**Telo2 – Telomere length regulation protein TEL2 homolog, Rattus norvegicus**

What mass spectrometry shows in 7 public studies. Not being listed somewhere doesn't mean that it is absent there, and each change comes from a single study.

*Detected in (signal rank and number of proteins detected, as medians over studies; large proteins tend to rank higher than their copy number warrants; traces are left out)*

* oligodendrocyte precursor cells: no. 1400 of 3400 (1 study)
* heart primordium: no. 3400 of 7200 (1 study)
* primitive heart tube: no. 3600 of 7100 (1 study)
* neurointermediate lobe of pituitary: no. 4100 of 6800 (1 study)
* frontal cortex: no. 4500 of 6700 (1 study)
* INS-1E cells: no. 6000 of 10000 (1 study)

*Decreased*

* angiotumoroids of primary rat breast tumor cells co-cultured with adipose-derived microvascular fragments in low-attachment culture vs spheroids of primary rat breast tumor cells grown in low-attachment culture; angiotumoroid (tumor cells plus microvascular fragments) vs tumor cell spheroid: 3.4-fold (n=4)
* colonic epithelial cells isolated from male Wistar Munich rats; bile acid diet (1% w/w, 10 days) vs control diet: 1.3-fold (n=5)